# Tc00.1047053509631.140 (Flagellar attachment zone protein 1), Trypanosoma cruzi

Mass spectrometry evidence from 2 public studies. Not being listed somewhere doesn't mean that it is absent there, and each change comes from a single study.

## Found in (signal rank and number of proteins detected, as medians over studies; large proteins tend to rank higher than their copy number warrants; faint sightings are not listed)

- epimastigotes: #79 of 7500 (1 study)
- trypomastigotes: #98 of 3400 (1 study)
- amastigotes: #150 of 4700 (1 study)
- cultured cells: #1100 of 1900 (1 study)